**I79_024146 Cytosolic acyl coenzyme A thioester hydrolase, Cricetulus griseus [G3IJV7]**

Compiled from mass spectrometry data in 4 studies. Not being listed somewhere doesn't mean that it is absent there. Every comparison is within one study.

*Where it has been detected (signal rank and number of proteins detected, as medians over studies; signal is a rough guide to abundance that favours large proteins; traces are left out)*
  V79 cells; #260 of 2200 (1 study)
  CHO cells; #310 of 1100 (1 study)
  CHO-K1 cells; #560 of 910 (1 study)

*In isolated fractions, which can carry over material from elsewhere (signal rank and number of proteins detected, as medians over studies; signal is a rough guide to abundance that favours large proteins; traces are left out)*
  CHO cells, subcellular fractions pooled; #820 of 4600 (1 study)